## Gallus gallus Bystin like (BYSL) [F1NPV8]

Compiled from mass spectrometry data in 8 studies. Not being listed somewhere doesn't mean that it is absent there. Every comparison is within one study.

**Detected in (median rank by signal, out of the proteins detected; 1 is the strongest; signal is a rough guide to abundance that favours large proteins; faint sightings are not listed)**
- DT40 cells	rank 700 of 5100 (2 studies, 470 to 930)
- chondrogenic micromass culture	rank 1400 of 5900 (1 study)
- midbrain	rank 2000 of 5800 (1 study)
- liver	rank 3300 of 5300 (1 study)
- brain	rank 3800 of 6300 (1 study)
- bursa of Fabricius (Gallus gallus with Reticuloendotheliosis virus)	rank 3600 of 5600 (1 study)

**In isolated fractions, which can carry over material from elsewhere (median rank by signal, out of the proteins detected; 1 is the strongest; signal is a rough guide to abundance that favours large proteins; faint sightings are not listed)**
- DT40 cells, chromatin	rank 670 of 4200 (1 study)

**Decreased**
- chondrogenic micromass cultures from chicken embryonic limb bud chondroprogenitor cells | day 15 vs day 1 of chondrogenic culture | 1.7x (n=3)
- chondrogenic micromass cultures from chicken embryonic limb bud chondroprogenitor cells | day 6 vs day 1 of chondrogenic culture | 1.5x (n=3)

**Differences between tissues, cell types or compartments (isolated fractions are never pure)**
- Gallus gallus embryo cells | migrasomes (collagen) vs cell body | 1.8x lower (n=3)
- Gallus gallus embryo cells | migrasomes (trypsin) vs cell body | 1.5x lower (n=2)